## Trim21 (E3 ubiquitin-protein ligase TRIM21), Rattus norvegicus

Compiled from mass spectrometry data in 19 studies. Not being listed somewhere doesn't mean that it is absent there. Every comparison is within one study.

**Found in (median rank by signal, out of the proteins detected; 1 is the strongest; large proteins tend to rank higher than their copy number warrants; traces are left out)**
- NR8383 cells | no. 1700 of 6000 (1 study)
- lung | no. 1900 of 7600 (2 studies, 1900 to 2000)
- heart | no. 2700 of 5500 (2 studies, 2000 to 3400)
- cardiomyocytes | no. 2800 of 5500 (1 study)
- liver | no. 2500 of 4100 (5 studies, 2000 to 3100)
- skeletal muscle | no. 2400 of 3400 (1 study)
- neurointermediate lobe of pituitary | no. 3600 of 7300 (2 studies, 3100 to 4100)
- INS-1E cells | no. 4500 of 10000 (1 study)
- kidney | no. 3300 of 5100 (1 study)
- glomerulus | no. 3600 of 6200 (1 study)
- left ventricle | no. 3800 of 5400 (1 study)
- right atrium | no. 3900 of 5700 (1 study)

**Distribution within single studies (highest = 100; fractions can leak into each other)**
- lung 100, skeletal muscle 65, kidney 47, testis 15
- fractions of INS-1E cells: cytoplasm 100, whole 36, nucleus 7, membranes 2

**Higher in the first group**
- hippocampus of 8.5-month-old male rats; NHE6 knockout vs wild type: 1.6x (n=7)
- neonatal rat ventricular myocytes in culture; Tbx18 transduction vs GFP transduction: 1.6x (n=5)

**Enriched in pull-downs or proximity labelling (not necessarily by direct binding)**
- anti-AKAP2 immunoprecipitations from primary rat cardiac fibroblasts; AKAP2 immunoprecipitation vs control IgG: quantified only in AKAP2 IP (n=3)

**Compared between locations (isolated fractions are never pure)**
- Rattus norvegicus INS-1E cells; cytoplasm vs total lysate: 2x higher (n=3)
- Rattus norvegicus INS-1E cells; membrane fraction vs total lysate: 19x lower (n=3)
- Rattus norvegicus INS-1E cells; nucleus vs total lysate: 5.2x lower (n=3)
- Rattus norvegicus; lung vs kidney: 1.9x higher (n=4)